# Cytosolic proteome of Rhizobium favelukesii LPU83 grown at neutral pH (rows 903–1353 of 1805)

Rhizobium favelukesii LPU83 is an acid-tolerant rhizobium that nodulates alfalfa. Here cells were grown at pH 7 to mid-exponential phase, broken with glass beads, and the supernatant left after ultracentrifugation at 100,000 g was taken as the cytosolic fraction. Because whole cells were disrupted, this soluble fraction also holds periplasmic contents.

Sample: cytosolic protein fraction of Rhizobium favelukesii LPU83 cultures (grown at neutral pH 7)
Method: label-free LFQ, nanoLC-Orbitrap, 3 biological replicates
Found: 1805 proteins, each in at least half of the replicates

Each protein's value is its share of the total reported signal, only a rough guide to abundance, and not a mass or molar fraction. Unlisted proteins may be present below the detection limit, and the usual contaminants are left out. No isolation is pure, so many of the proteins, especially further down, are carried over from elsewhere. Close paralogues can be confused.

gene,description,amount (ppm),seen in
LPU83_pLPU83d_1921,Putative transcriptional regulator,85,3/3
proC,Pyrroline-5-carboxylate reductase,85,3/3
LPU83_pLPU83d_1582,Pyrroline-5-carboxylate reductase,85,3/3
folB,"7,8-dihydroneopterin aldolase",85,3/3
xthA1,Exodeoxyribonuclease III,85,3/3
LPU83_2484,TatD DNase family protein,84,3/3
moaB,Molybdenum cofactor biosynthesis protein B,84,3/3
gcp,tRNA N6-adenosine threonylcarbamoyltransferase,84,3/3
hisB,Imidazoleglycerol-phosphate dehydratase,84,3/3
rcaC,Protein rcaC,84,3/3
bgl,Beta-glucosidase,84,3/3
petR,Transcriptional regulatory protein walR,83,3/3
LPU83_pLPU83b_0437,Malonyl-CoA synthase,83,3/3
aroQ,3-dehydroquinate dehydratase,83,3/3
LPU83_2272,Phosphohistidine phosphatase,83,3/3
LPU83_3517,Uncharacterized protein,82,3/3
dacF5,Serine-type D-Ala-D-Ala carboxypeptidase,82,3/3
bhbA,Methylmalonyl-CoA mutase,82,3/3
ade1,Adenine deaminase,82,3/3
LPU83_2767,DUF4432 domain-containing protein,82,3/3
LPU83_pLPU83b_0164,Putative peptide ABC transporter periplasmic-binding protein y4tO,82,3/3
ispDF,Bifunctional enzyme IspD/IspF,82,3/3
parC,DNA topoisomerase 4 subunit A,82,3/3
gabD,Succinate-semialdehyde dehydrogenase,82,3/3
ispB,Octaprenyl-diphosphate synthase,81,3/3
LPU83_3961,Putative conserved protein,81,3/3
argI,Arginase,81,3/3
LPU83_pLPU83d_1923,Uncharacterized protein,81,3/3
metA,Homoserine O-succinyltransferase,81,3/3
ilvA1,L-threonine dehydratase,81,3/3
macB3,Macrolide export ATP-binding/permease protein,81,3/3
LPU83_2036,Putative conserved protein,81,3/3
LPU83_0626,Protein smf,80,3/3
LPU83_3700,"Oxidoreductase, short chain dehydrogenase/reductase family",80,3/3
prdF,Proline racemase protein,80,3/3
LPU83_2913,Accessory factor UbiK family protein,80,3/3
nodN,Dehydratase nodulation protein,80,3/3
rbfA,Ribosome-binding factor A,79,3/3
LPU83_0858,Acetoacetyl-CoA synthetase,79,3/3
LPU83_pLPU83d_1785,"ABC-type sugar transport system, periplasmic component",79,3/3
LPU83_3899,Putative conserved protein,79,3/3
maiA,Maleylacetoacetate isomerase,79,3/3
LPU83_0647,GcrA cell cycle regulator,78,3/3
nuoD,NADH-quinone oxidoreductase subunit D,78,3/3
LPU83_0379,Glutathione S-transferase protein,78,3/3
pat,Phosphinothricin acetyltransferase,78,3/3
rsmC,Methyltransferase small,78,3/3
LPU83_2317,Leucine-specific-binding protein LS-BP,78,3/3
celC,Endoglucanase,77,3/3
sdhB,Succinate dehydrogenase iron-sulfur subunit,77,3/3
LPU83_pLPU83c_0765,Polar amino acid transport system substrate-binding protein,77,3/3
LPU83_3914,Putative conserved protein,76,3/3
hesB,Putative iron-sulfur cluster insertion protein erpA,76,3/3
LPU83_3214,DUF1134 domain-containing protein,76,3/3
exoU,Succinoglycan biosynthesis glycosyltransferase,76,3/3
sufA,Putative iron-sulfur cluster insertion protein erpA,76,3/3
ppdK,"Pyruvate, phosphate dikinase",76,3/3
LPU83_pLPU83d_1091,ABC transporter domain-containing protein,76,3/3
fabG5,Short chain dehydrogenase,76,3/3
dld,D-lactate dehydrogenase (Cytochrome),76,3/3
LPU83_pLPU83a_0145,Uncharacterized protein,75,3/3
pncB,Nicotinate phosphoribosyltransferase,75,3/3
iolB,5-deoxy-glucuronate isomerase,75,3/3
LPU83_pLPU83d_0522,Extracellular solute-binding protein,75,3/3
papS,Polynucleotide adenylyltransferase region,74,3/3
LPU83_1646,Aldo-keto reductase,74,3/3
matA,Malonyl-CoA decarboxylase,74,3/3
dxr,1-deoxy-D-xylulose 5-phosphate reductoisomerase,74,3/3
LPU83_pLPU83d_0212,Copper chaperone PCu(A)C,73,3/3
LPU83_4048,Seryl-tRNA synthetase,73,3/3
LPU83_2130,Hydroxymyristoyl-[acyl-carrier-protein]dehydratase,73,3/3
ubiE,Ubiquinone/menaquinone biosynthesis C-methyltransferase UbiE,72,3/3
LPU83_pLPU83d_0121,Polysaccharide deacetylase,72,3/3
LPU83_0091,NAD-dependent epimerase/dehydratase family protein,72,3/3
LPU83_0961,Eukaryotic peptide chain release factor GTP-binding subunit ERF2,72,3/3
LPU83_pLPU83d_1383,"Flavin-dependent oxidoreductase, F420-dependent methylene-tetrahydromethanopterin reductase",72,3/3
LPU83_pLPU83d_1715,Fido domain-containing protein,72,3/3
LPU83_3935,Putative conserved protein,72,3/3
LPU83_2676,Phosphoserine phosphatase,72,3/3
smc,Chromosome partition protein Smc,72,3/3
LPU83_3415,Putative HTH-type transcriptional regulator PA4778,71,3/3
LPU83_3909,Putative conserved protein,71,3/3
LPU83_0423,Short chain dehydrogenase,71,3/3
LPU83_4031,"Putative transcriptional regulator protein, GntR family",71,3/3
LPU83_4143,Putative conserved protein,71,3/3
phoB,Response regulator mprA Mycobacterial persistence regulator A,71,3/3
LPU83_3588,Uncharacterized protein,71,3/3
tauA,Taurine-binding periplasmic protein,71,3/3
def1,Peptide deformylase,70,3/3
rhlE3,ATP-dependent RNA helicase RhlE,70,3/3
pncA,Nicotinamidase/pyrazinamidase,70,3/3
LPU83_pLPU83c_0377,DUF2950 domain-containing protein,70,3/3
LPU83_2765,UPF0076 protein,70,3/3
LPU83_0422,Short chain dehydrogenase,70,3/3
LPU83_2642,Aminotransferase class I/classII large domain-containing protein,70,3/3
LPU83_0180,Putative conserved protein,70,3/3
yedY,Protein-methionine-sulfoxide reductase catalytic subunit MsrP,70,3/3
LPU83_1482,"HAD-superfamily hydrolase, subfamily IA, variant 3",70,3/3
acd2,Acyl-CoA dehydrogenase,69,3/3
LPU83_2149,Putative oxidoreductase protein,69,3/3
LPU83_4142,Putative conserved protein,69,3/3
LPU83_pLPU83d_1940,Response regulator containing a CheY-like receiver domain and an HTH DNA-binding domain,69,3/3
SPY3,Putative UDP-N-acetylglucosamine-peptide N-acetylglucosaminyltransferase SPINDLY,69,3/3
LPU83_4106,Putative L-serine/threonine dehydratase proteinit,69,3/3
hemC,Porphobilinogen deaminase,69,3/3
LPU83_pLPU83d_1361,Histidine kinase,69,2/3
LPU83_1191,PhnB-like domain-containing protein,68,3/3
LPU83_0638,ADP/GDP-polyphosphate phosphotransferase,68,3/3
LPU83_2533,Nitrite reductase,67,3/3
LPU83_3153,Anti-sigma factor NepR domain-containing protein,67,3/3
LPU83_0471,Putative universal stress protein,67,3/3
bkdR3,Bkd operon transcriptional regulator,67,3/3
exoO,Glycosyl transferase family protein,67,3/3
ssuD,Alkanesulfonate monooxygenase,67,3/3
purK,N5-carboxyaminoimidazole ribonucleotide synthase,67,3/3
pmtA,Phosphatidylethanolamine N-methyltransferase/phosphatidyl-N-methylethanolamine N-methyltransferase protein,67,3/3
dnaJ1,Chaperone protein DnaJ,66,3/3
alr,Alanine racemase,66,3/3
LPU83_1647,Putative conserved protein,66,3/3
obgE,GTPase Obg,66,3/3
map,Methionine aminopeptidase,66,3/3
sun,Fmu (Sun) domain protein,66,3/3
flaB,Flagellin,66,3/3
cobC,Putative pyridoxal-phosphate-dependent aminotransferase protein,66,3/3
LPU83_pLPU83c_0628,HTH cro/C1-type domain-containing protein,65,3/3
mnmA,tRNA-specific 2-thiouridylase MnmA,65,3/3
LPU83_pLPU83c_0118,DNA-damage-inducible protein J,64,3/3
old,Overcoming lysogenization defect protein,64,3/3
folC,Folylpolyglutamate synthase,64,3/3
LPU83_pLPU83d_1507,DnaJ-class molecular chaperone with C-terminal Zn finger domain-containing protein,64,3/3
LPU83_2992,CREG-like beta-barrel domain-containing protein,64,3/3
fadJ,3-hydroxyacyl-CoA dehydrogenase / enoyl-CoA hydratase / 3-hydroxybutyryl-CoA epimerase,64,3/3
LPU83_pLPU83b_0422,Spermidine/putrescine-binding periplasmic protein ABC transporter component,63,3/3
LPU83_pLPU83d_0929,HTH tetR-type domain-containing protein,63,3/3
LPU83_pLPU83d_0174,"ABC-type sugar transport system, periplasmic component",63,3/3
LPU83_1481,HTH-type transcriptional regulator hmrR Copper efflux regulator,63,3/3
LPU83_0175,"Putative sugar ABC transporter, substrate-binding protein",63,3/3
LPU83_pLPU83d_0180,Putative sugar epimerase,63,3/3
lepB,Signal peptidase I,63,3/3
LPU83_2838,Secreted protein,63,3/3
LPU83_1245,Activator of Hsp90 ATPase homologue 1/2-like C-terminal domain-containing protein,63,3/3
fadA,Acetyl-CoA C-acetyltransferase,63,3/3
LPU83_pLPU83d_1503,"ABC-type sugar transport system, periplasmic component",62,3/3
dnaB,Replicative DNA helicase,62,3/3
ybeY,Endoribonuclease YbeY,62,2/3
gyaR3,2-hydroxyacid dehydrogenase,62,3/3
LPU83_2774,N-formylglutamate amidohydrolase,62,3/3
enhC,Protein sel-1 homolog 1 Suppressor of lin-12-like protein 1,62,3/3
LPU83_pLPU83b_0276,Lipocalin-like domain-containing protein,62,3/3
pucH,Putative allantoinase protein,62,3/3
LPU83_0674,Co-chaperone DjlA N-terminal domain-containing protein,62,3/3
gid,Methylenetetrahydrofolate--tRNA-(uracil-5-)-methyltransferase TrmFO,62,3/3
LPU83_pLPU83d_0752,Uncharacterized protein,62,3/3
LPU83_2973,Periplasmic ligand-binding sensor protein,61,3/3
LPU83_2583,ATP-binding protein,61,3/3
LPU83_3718,ROK family protein,61,3/3
speB,Agmatinase,61,3/3
panC,Pantothenate synthetase,60,3/3
LPU83_2582,Pentapeptide repeat-containing protein,60,3/3
dat,D-alanine transaminase,60,3/3
trpF,N-(5-phosphoribosyl)anthranilate isomerase,60,3/3
LPU83_2483,Octanoyltransferase,59,3/3
purU,Formyltetrahydrofolate deformylase,59,3/3
LPU83_pLPU83d_1552,Putative sugar isomerase R00627,59,3/3
LPU83_1916,Putative transcriptional regulatory protein,59,3/3
rbsK3,Carbohydrate kinase protein,59,3/3
LPU83_pLPU83d_0772,"ABC-type dipeptide transport system, periplasmic component",59,3/3
tyrA,Chorismate mutase,58,3/3
LPU83_pLPU83d_1890,Putative dehydrogenase,58,3/3
prmA,Ribosomal protein L11 methyltransferase,58,3/3
LPU83_1827,PilZ domain-containing protein,58,3/3
LPU83_1793,Putative substrate-binding component of ABC transporter,58,3/3
maf3,Maf-like protein LPU83_0743,57,3/3
LPU83_pLPU83d_1225,"ABC-type dipeptide transport system, periplasmic component",57,3/3
LPU83_2241,Putative phosphoglycolate phosphatase,57,3/3
add,Adenine deaminase,57,3/3
cobL,"Precorrin-6Y C-5,15-methyltransferase",57,3/3
LPU83_0809,Flagellin,57,3/3
LPU83_3780,Putative amidohydrolase protein,57,3/3
LPU83_3999,Putative two-component response regulator protein,57,3/3
LPU83_pLPU83b_0172,Putative peptide ABC transporter periplasmic-binding protein y4tO,57,3/3
LPU83_1776,DSBA oxidoreductase,57,3/3
recN,DNA repair protein RecN,57,3/3
LPU83_0752,Organic hydroperoxide resistance protein-like 1,56,3/3
cycF,Cytochrome c-556 Cytochrome c556,56,3/3
LPU83_3263,HTH-type transcriptional regulator iscR,56,3/3
alaS1,Alanyl-tRNA synthetase,56,3/3
putA,Bifunctional protein PutA,56,3/3
ribB,"3,4-dihydroxy-2-butanone 4-phosphate synthase",55,3/3
LPU83_pLPU83b_0573,Type 11 methyltransferase,55,3/3
LPU83_3466,DUF4164 family protein,55,3/3
atpF,ATP synthase subunit b,55,3/3
LPU83_1331,NYN domain-containing protein,55,3/3
LPU83_1136,Protein erfK/srfK,55,3/3
ureX,Glutathione S-transferase protein,55,3/3
LPU83_3241,Uncharacterized protein,55,2/3
LPU83_pLPU83b_0310,REase AHJR-like domain-containing protein,54,3/3
LPU83_0964,2-dehydro-3-deoxygalactonokinase,54,3/3
sqdC,UDP-glucose 4-epimerase,54,3/3
fumB,Fumarate hydratase class I,54,3/3
LPU83_pLPU83d_0147,"Putative oxidoreductase, aryl-alcohol dehydrogenase like protein",54,3/3
ddhB,"CDP-glucose 4,6-dehydratase",54,3/3
gstB,Glutathione S-transferase,54,2/3
LPU83_3826,Putative two-component response regulator protein,54,3/3
LPU83_pLPU83d_0481,"ABC-type nitrate/sulfonate/bicarbonate transport system, periplasmic component",54,3/3
parE,DNA topoisomerase 4 subunit B,54,3/3
hpt,Hypoxanthine phosphoribosyltransferase,53,3/3
surE,5-nucleotidase SurE,52,3/3
LPU83_pLPU83d_1865,Formiminoglutamate deiminase,52,3/3
LPU83_3237,Putative RuBisCO transcriptional regulator,52,3/3
LPU83_1275,Chaperone protein dnaK Heat shock protein 70,52,3/3
LPU83_3735,KANL3/Tex30 alpha/beta hydrolase-like domain-containing protein,52,3/3
LPU83_pLPU83b_0061,GCN5-like N-acetyltransferase,52,3/3
LPU83_3581,UPF0065 protein,52,3/3
repB,RepB,52,3/3
rocD,Acetylornithine aminotransferase,52,3/3
LPU83_4064,Putative metalloprotease protein,52,3/3
LPU83_2325,NUDIX hydrolase,51,3/3
cobM,Precorrin-4 C(11)-methyltransferase,51,3/3
LPU83_pLPU83d_0863,3-oxoacyl-ACP reductase,51,3/3
LPU83_pLPU83d_1318,ABC transporter substrate-binding protein,51,3/3
LPU83_2321,Putative xanthine dehydrogenase subunit A XDHase subunit A,51,2/3
queF,NADPH-dependent 7-cyano-7-deazaguanine reductase,50,3/3
LPU83_2284,Uncharacterized protein,50,3/3
LPU83_pLPU83d_0803,Putative membrane protein,50,3/3
exoP3,Succinoglycan biosynthesis transport protein ExoP,50,3/3
LPU83_4011,Putative conserved protein,49,3/3
LPU83_1319,Inositol 2-dehydrogenase/D-chiro-inositol 3-dehydrogenase,49,3/3
LPU83_pLPU83c_0746,3-oxo-tetronate kinase,49,3/3
soxA,"Sarcosine oxidase, subunit alpha",49,3/3
dapF,Diaminopimelate epimerase,48,3/3
LPU83_2888,DUF2188 domain-containing protein,48,3/3
moaC,Cyclic pyranopterin monophosphate synthase accessory protein,48,2/3
csaA,Uncharacterized protein,48,3/3
sgcQ,Putative sgc region protein SgcQ,48,3/3
rluD,Pseudouridine synthase,47,3/3
LPU83_2041,NADP-dependent L-sorbosone dehydrogenase protein,47,3/3
LPU83_2429,DUF883 domain-containing protein,47,2/3
LPU83_2871,Alcohol dehydrogenase GroES domain protein,47,3/3
cfa,Cyclopropane-fatty-acyl-phospholipid synthase,47,3/3
LPU83_pLPU83d_1432,Cupin domain-containing protein,47,3/3
uvrD,DNA helicase,46,3/3
acdS,1-aminocyclopropane-1-carboxylate deaminase,46,3/3
LPU83_3590,VWFA domain-containing protein,46,3/3
LPU83_2952,DUF1285 domain-containing protein,46,3/3
LPU83_pLPU83b_0307,AbiEi antitoxin C-terminal domain-containing protein,46,3/3
LPU83_0738,DUF2948 family protein,45,3/3
LPU83_3808,Corrinoid adenosyltransferase,45,3/3
mutS,DNA mismatch repair protein MutS,45,2/3
LPU83_1782,3-oxoacyl-[acyl-carrier-protein] reductase,45,3/3
LPU83_2252,DUF2865 domain-containing protein,45,3/3
LPU83_1079,Putative beta-lactamase domain protein,45,3/3
LPU83_pLPU83d_0472,Insertion element IS150 protein InsJ-like helix-turn-helix domain-containing protein,45,3/3
LPU83_pLPU83c_0751,Putative aldolase,45,3/3
atpG1,ATP synthase subunit b,45,2/3
iolC,5-dehydro-2-deoxygluconokinase,45,3/3
acrA,Multidrug resistance protein mdtE,44,3/3
truA,tRNA pseudouridine synthase A,44,3/3
LPU83_3632,Vegetative incompatibility protein HET-E-1,44,3/3
mcpV,Robable methyl-accepting chemotaxis protein,44,3/3
xthA3,Exodeoxyribonuclease III,44,3/3
LPU83_1180,Alcohol dehydrogenase,44,3/3
deaD,Cold-shock DEAD box protein A homolog,44,3/3
LPU83_pLPU83d_1389,ATP-binding protein,44,3/3
LPU83_4041,Malate/L-lactate dehydrogenase family protein,44,3/3
LPU83_1648,Putative conserved protein,44,3/3
aapP,General L-amino acid transport system ATP-binding protein,44,3/3
LPU83_2042,Putative sugar-binding periplasmic protein,43,3/3
nrt,Nitrate transport ATP-binding protein nrtC,43,3/3
betB,NAD/NADP-dependent betaine aldehyde dehydrogenase,43,3/3
smoE,"Sorbitol/mannitol ABC transporter, substrate-binding protein",43,3/3
truB,tRNA pseudouridine synthase B,43,3/3
LPU83_3709,FGGY-family pentulose kinase,43,3/3
LPU83_pLPU83d_0406,Hydrolase,43,3/3
flbT,Probable flagellum biosynthesis repressor protein FlbT,43,3/3
LPU83_pLPU83c_0684,Transcriptional regulator,43,3/3
trmL,tRNA (cytidine(34)-2-O)-methyltransferase,43,3/3
LPU83_pLPU83d_0133,Putative glycosyl transferase,43,3/3
LPU83_3823,Putative conserved protein,43,2/3
pyrD,Dihydroorotate dehydrogenase (quinone),43,3/3
LPU83_pLPU83d_1268,2-nitropropane dioxygenase NPD,43,3/3
ina,Aggrecan core protein Cartilage-specific proteoglycan core protein,43,3/3
LPU83_pLPU83d_1392,Ubiquinone biosynthesis methyltransferase UbiE,43,3/3
glpK3,Glycerol kinase,42,3/3
LPU83_pLPU83c_0540,Transcriptional regulator NanR,42,3/3
appA,Putative ABC transporter peptide-binding protein BruAb2_0792,42,3/3
allA,Ureidoglycolate lyase,42,3/3
LPU83_3057,Transglutaminase-like domain-containing protein,42,3/3
selA,Bifunctional protein glmU,42,3/3
LPU83_2110,Ubiquinone/menaquinone biosynthesis methyltransferase,42,3/3
LPU83_1252,Stress-response A/B barrel domain-containing protein,42,3/3
fadD,Long-chain acyl-CoA synthetase,41,3/3
LPU83_0469,Putative O-sialoglycoprotein endopeptidase,41,3/3
LPU83_3538,YCII-related domain-containing protein,41,3/3
LPU83_1632,Putative conserved protein,41,3/3
tag,DNA-3-methyladenine glycosylase I,41,3/3
LPU83_2328,Rhamnosyltransferase,41,3/3
cheW5,Chemotaxis protein,41,3/3
LPU83_pLPU83d_1076,Mannose-6-phosphate isomerase type II C-terminal domain-containing protein,41,3/3
anmK1,Anhydro-N-acetylmuramic acid kinase,41,3/3
LPU83_2781,NIPSNAP domain-containing protein,41,3/3
LPU83_0569,L-fucose mutarotase,41,3/3
abfA,Alpha-N-arabinofuranosidase,41,3/3
LPU83_2114,"Putative amino acid ABC transporter, substrate-binding protein",40,3/3
LPU83_2068,Inosine-5-monophosphate dehydrogenase,40,3/3
rnc,Ribonuclease 3,40,3/3
LPU83_0868,Coiled-coil domain-containing protein 80,40,3/3
LPU83_2565,Glyoxalase-like domain-containing protein,40,3/3
LPU83_1199,ThiJ/PfpI family protein,40,3/3
uvrB,UvrABC system protein B,40,3/3
manB,Beta-mannosidase,40,3/3
LPU83_0726,Enoyl-CoA hydratase,40,3/3
rsmA,Ribosomal RNA small subunit methyltransferase A,40,3/3
suhB3,Extragenic suppressor protein SuhB,39,3/3
LPU83_2903,Putative N-acetylmuramoyl-L-alanine amidase yrvJ,39,3/3
LPU83_pLPU83d_0001,Putative replication protein A,39,3/3
dadB,Alanine racemase,39,3/3
cobW1,Cobalamin biosynthesis protein CobW,39,3/3
LPU83_3122,Membrane protein of uknown function UCP014873,39,3/3
LPU83_0462,Hemolysin protein,39,3/3
LPU83_pLPU83d_1820,NAD-binding D-isomer specific 2-hydroxyacid dehydrogenase,39,3/3
LPU83_0080,Putative proline racemase protein,39,2/3
LPU83_0050,Putative conserved protein,39,3/3
LPU83_0340,Arsenate reductase protein,39,3/3
LPU83_pLPU83d_0729,"Haloacid dehalogenase, type II",39,3/3
LPU83_pLPU83b_0470,Acetyltransferase,39,3/3
prfC,Peptide chain release factor 3,38,3/3
LPU83_pLPU83d_1463,Tim44-like domain-containing protein,38,3/3
queA,S-adenosylmethionine:tRNA ribosyltransferase-isomerase,38,3/3
LPU83_0029,tRNA threonylcarbamoyladenosine biosynthesis protein TsaE,38,3/3
cvpA,Colicin V production protein Protein dedE,38,3/3
LPU83_0017,Poly(3-hydroxybutyrate) depolymerase,38,3/3
LPU83_0552,Alpha/beta hydrolase fold,38,3/3
LPU83_pLPU83d_0838,VOC domain-containing protein,38,3/3
cheY1,Phosphate regulon transcriptional regulatory protein phoB,38,3/3
LPU83_4189,Putative RNA methyltransferase,37,3/3
potD1,Spermidine/putrescine-binding periplasmic protein 2 SPBP,37,3/3
atzB,Hydroxydechloroatrazine ethylaminohydrolase,37,3/3
LPU83_pLPU83b_0416,Peptide synthase,37,3/3
apaG,Protein ApaG,37,2/3
mnmG,tRNA uridine 5-carboxymethylaminomethyl modification enzyme MnmG,37,3/3
LPU83_pLPU83c_0340,Aliphatic amidase expression-regulating protein,37,3/3
LPU83_1064,Putative conserved protein,37,3/3
minE,Cell division topological specificity factor,37,3/3
hflK,Membrane protease subunit HflK,37,3/3
lonD,ATP-dependent protease LA 2 protein,36,3/3
LPU83_pLPU83d_1616,"ABC transporter, substrate binding protein (Sugar)",36,3/3
LPU83_1368,N-acetylmuramoyl-L-alanine amidase sle1,36,3/3
LPU83_3738,"Efflux transporter, RND family, MFP subunit",36,3/3
LPU83_4067,"ABC transporter, substrate binding protein",36,3/3
engB,Probable GTP-binding protein EngB,36,3/3
araG,L-arabinose transport ATP-binding protein araG,36,3/3
LPU83_0712,Uncharacterized protein,36,3/3
ppx,Exopolyphosphatase,36,3/3
map2,Methionine aminopeptidase,35,3/3
holC,DNA polymerase III subunit chi,35,3/3
fliN,Flagellar motor switch protein FliN,35,3/3
LPU83_0028,Nucleotidyltransferase protein,35,3/3
rmrR,Putative TetR family transcriptional regulator,35,3/3
LPU83_pLPU83d_0750,Uncharacterized protein,35,3/3
cutC,Copper homeostasis protein cutC homolog,35,3/3
occT1,Octopine-binding periplasmic protein,35,3/3
nthA,Nitrile hydratase,35,3/3
LPU83_1488,HTH cro/C1-type domain-containing protein,35,3/3
LPU83_pLPU83d_1578,PAS domain S-box,35,3/3
LPU83_0957,DUF2093 domain-containing protein,35,3/3
LPU83_4037,Putative conserved protein,35,3/3
LPU83_3277,Nitronate monooxygenase,35,3/3
mexE,Multidrug resistance protein mdtA Multidrug transporter mdtA,34,3/3
flgK,Flagellar hook-associated protein 1 HAP1,34,3/3
sufE,Putative sufE-like protein R01000,34,3/3
LPU83_0883,Uncharacterized protein,34,3/3
vapC,Ribonuclease VapC,34,3/3
LPU83_pLPU83d_0968,Putative TetR family transcriptional regulatory protein,34,3/3
LPU83_3972,Putative conserved protein,34,3/3
LPU83_pLPU83c_0119,"Addiction module toxin, RelE/StbE family",34,3/3
LPU83_0326,Putative methyltransferase,34,3/3
ntrB,"Two-component system, NtrC family, nitrogen regulation sensor histidine kinase GlnL",34,3/3
pcaF,Beta-ketoadipyl-CoA thiolase,34,3/3
LPU83_4196,Putative conserved protein,34,3/3
LPU83_0716,DNA repair protein recN Recombination protein N,33,3/3
lldD,L-lactate dehydrogenase (Cytochrome),33,3/3
LPU83_pLPU83a_0034,Putative heavy metal translocating P-type ATPase,33,3/3
lasT,tRNA (cytidine/uridine-2-O-)-methyltransferase TrmJ,33,3/3
LPU83_0859,Sensory box histidine kinase,33,3/3
LPU83_0909,Ribosomal RNA small subunit methyltransferase E,33,3/3
dgt,Deoxyguanosinetriphosphate triphosphohydrolase-like protein,33,3/3
ialA,RNA pyrophosphohydrolase,33,3/3
cobH,Precorrin-8X methylmutase,33,3/3
hutH3,Histidine ammonia-lyase,33,3/3
panE,2-dehydropantoate 2-reductase,33,3/3
LPU83_2643,DUF937 domain-containing protein,32,2/3
addA,ATP-dependent helicase,32,3/3
kduD,2-dehydro-3-deoxy-D-gluconate 5-dehydrogenase,32,3/3
LPU83_pLPU83d_1510,L-seryl-tRNA(Sec) selenium transferase,32,3/3
LPU83_0571,Altronate hydrolase,32,3/3
LPU83_0074,Putative amino acid ABC transporter substrate-binding protein,32,3/3
cinA1,Putative competence-damage inducible protein,32,3/3
engA,GTPase Der,32,3/3
LPU83_0679,Dihydroorotate dehydrogenase,32,3/3
LPU83_pLPU83d_1561,Sugar phosphate isomerase/epimerase,32,3/3
LPU83_pLPU83d_1834,N-acetyl-beta-hexosaminidase,32,3/3
LPU83_pLPU83c_0420,Zinc-binding alcohol dehydrogenase,32,3/3
hflX,GTPase HflX,32,3/3
exsI,XRE family transcriptional regulator,31,2/3
LPU83_3850,BolA-like protein,31,3/3
LPU83_0370,Putative conserved protein,31,3/3
nuoE,NADH dehydrogenase I subunit E,31,3/3
ctaC,Cytochrome c oxidase subunit 2,31,3/3
scpB,Segregation and condensation protein B,31,3/3
LPU83_2066,Mandelate racemase/muconate lactonizing protein,31,3/3
smoK,"Sorbitol/mannitol ABC transporter, ATP-binding protein",31,3/3
LPU83_pLPU83d_0796,Peptidase M20,31,2/3
celE,Amidohydrolase,31,3/3
LPU83_pLPU83d_1576,Beta-glucosidase-like glycosyl hydrolase,31,3/3
LPU83_pLPU83c_0435,Bifunctional deaminase-reductase domain protein,31,3/3
LPU83_2885,YdhG-like domain-containing protein,31,3/3
LPU83_2841,RNA signal recognition particle 4.5S RNA,31,3/3
repA,Putative replication protein A,31,3/3
rsfS,Ribosomal silencing factor RsfS,30,3/3
LPU83_2059,Putative ABC transporter-binding protein,30,3/3
ispE,4-diphosphocytidyl-2-C-methyl-D-erythritol kinase,30,3/3
gyaR1,Putative D-2-hydroxyacid dehydrogenase protein,30,3/3
LPU83_3970,Phosphinothricin acetyltransferase,30,3/3
LPU83_0069,Putative transcriptional regulator protein,30,3/3
LPU83_2869,Zinc protease protein,30,3/3
LPU83_1374,Glutathione-dependent formaldehyde-activating enzyme,30,3/3
LPU83_pLPU83c_0750,HTH-type transcriptional regulator gntR Gluconate utilization system GNT-I transcriptional repressor,30,3/3
LPU83_1278,3-oxoacyl-acyl-carrier-protein synthase,30,2/3
LPU83_0921,"L,D-TPase catalytic domain-containing protein",30,3/3
folP,Dihydropteroate synthase,29,3/3
LPU83_0134,Putative conserved protein,29,3/3
LPU83_0343,Methylated-DNA-[protein]-cysteine S-methyltransferase protein,29,3/3
LPU83_0510,AMP nucleosidase,29,3/3
LPU83_0807,Putative UDP-N-acetylglucosamine-peptide N-acetylglucosaminyltransferase SEC,29,3/3
exoA,Succinoglycan biosynthesis protein,29,3/3
LPU83_pLPU83a_0049,DUF2130 domain-containing protein,29,3/3
LPU83_pLPU83d_1902,"ABC-type sugar transport system, periplasmic component",28,3/3
LPU83_0097,Putative conserved protein,28,3/3
LPU83_3056,DUF403 domain-containing protein,28,3/3
LPU83_3694,Aminobutyraldehyde dehydrogenase,28,3/3
secD1,Protein translocase subunit SecD,28,3/3
hutH1,Histidine ammonia-lyase,28,3/3
LPU83_pLPU83c_0227,Putative ABC transporter peptide-binding protein BRA0409,28,3/3
LPU83_2394,Inosine-5-monophosphate dehydrogenase IMP dehydrogenase,28,3/3
LPU83_2768,Protein erfK/srfK,28,3/3
pckR,LacI family transcription regulator,28,3/3
exoL,Putative glucosyltransferase protein,28,3/3
repB1,Putative replication protein B,28,3/3
LPU83_pLPU83d_1391,Methylase involved in ubiquinone/menaquinone biosynthesis,28,3/3
LPU83_3653,Acetyl xylan esterase domain-containing protein,28,2/3